## M0Z1R8 – Uncharacterized protein, Hordeum vulgare

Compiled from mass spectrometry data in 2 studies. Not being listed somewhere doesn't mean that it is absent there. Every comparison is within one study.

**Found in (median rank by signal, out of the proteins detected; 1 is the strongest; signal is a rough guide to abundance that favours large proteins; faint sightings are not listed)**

- root; rank 41 of 1900 (1 study)
- shoot; rank 370 of 1800 (1 study)
- root tip; rank 1400 of 3900 (1 study)

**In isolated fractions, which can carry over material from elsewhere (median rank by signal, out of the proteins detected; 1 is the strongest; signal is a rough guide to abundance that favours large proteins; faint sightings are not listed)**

- root tip, chromosomes; rank 530 of 3400 (1 study)
- root tip, chromosome-depleted fraction; rank 600 of 4200 (1 study)

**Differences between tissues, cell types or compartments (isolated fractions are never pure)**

- shoot vs root, untreated [Hordeum vulgare]: 7.9x lower (n=3)